Title: Small polar metabolites in raw bell pepper (Capsicum annuum)

Bell peppers bought at grocery stores were cored and chopped as usually eaten, then freeze-dried and ground. The powder was profiled by liquid chromatography–mass spectrometry in positive ion mode, which targets small hydrophilic compounds such as amino acids, amines, vitamins and nucleosides.

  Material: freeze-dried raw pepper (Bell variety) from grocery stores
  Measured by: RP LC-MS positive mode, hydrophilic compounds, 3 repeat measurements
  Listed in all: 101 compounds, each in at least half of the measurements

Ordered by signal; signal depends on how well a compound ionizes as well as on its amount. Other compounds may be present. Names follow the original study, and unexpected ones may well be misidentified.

Glutamine; Asparagine; Aspartic acid; Ascorbic acid; Valine; Serine; Threonine; Isoleucine; Glutamic acid; Phenylalanine; Arginine; Leucine; Alanine; Choline.
Lysine; Proline; Phosphocholine; N6,N6,N6-Trimethyllysine; Phosphate; Methionine; S-Methylmethionine; Cysteine; Tyrosine; Tryptophan; N-Methyl-GABA; Citrulline; Nicotinic acid riboside; Pyridoxamine.
beta-Alanine; N-Monomethylarginine; Adenosine; Hydroxyproline; Glutathione; Nicotianamine; Ornithine; Glycine; Hypotaurine; N6,N6-Dimethyllysine; Putrescine; N-Acetylputrescine; Nicotinic acid; Cystine.
Cysteine-glutathione disulfide; N6-Methyllysine; Methionine sulfoxide; N-Acetylglucosamine or N-Acetylgalactosamine; Spermidine; Thioproline; Valylglycine; 5'-Methylthioadenosine; N-Methylproline; Glycerol 3-phosphate; Leucylglycine; Glycerophosphoethanolamine; N,N,N-Trimethyl-alanylproline betaine; 5-Methylthioribose.
Agmatine; N-Acetylarginine; NMN; 4-Guanidinobutanoic acid; Pyridoxine; Valylleucine; gamma-Glutamylglutamine; 5-Aminovaleric acid; Benzoyl-O-glucose; Valylglutamine; S-Adenosylmethionine; Glutathione disulfide; Glutamic acid gamma-methyl ester; 3-Phosphoglyceric acid.
Pyridoxal; 2-Hydroxyglutaric acid; Saccharopine; Tyramine; Nicotinamide riboside; Phenethylamine; Alanylleucine; N-Acetylserine; Phe-Gly; Cysteinylglycine; Thiamine; 3-Ureidopropionic acid; Homoserine lactone; gamma-Glutamylcysteine.
1-Methyladenine; 1-Methyladenosine; Oxindolylalanine; Dimethylethanolamine; 2-Pyrrolidinone; Glycylleucine; Sedoheptulose 7-phosphate; Kynurenine; Phe-Ala; Methionine sulfone; Spermine; N-Carbamoylputrescine; N-alpha-Acetylornithine; Glycylvaline.
5-Hydroxylysine; CMP; Ethanolamine.

Glutamine and asparagine lead the list, and ascorbic acid also ranks near the top, which fits bell pepper's reputation as a rich source of vitamin C. Mass-spectrometric intensities depend on how well each compound ionizes, so rankings between different compounds are approximate.